**E3 ubiquitin-protein ligase RBX1 (RBX1), Bos taurus [Q2HJI9]**

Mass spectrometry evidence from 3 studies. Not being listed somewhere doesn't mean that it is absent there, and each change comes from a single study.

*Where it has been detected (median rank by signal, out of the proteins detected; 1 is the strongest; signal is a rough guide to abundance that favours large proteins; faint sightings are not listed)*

• submandibular gland [no. 630 of 3100 (1 study)]
• endometrial epithelial cells [no. 540 of 1700 (1 study)]
• anterior pituitary [no. 2100 of 3800 (1 study)]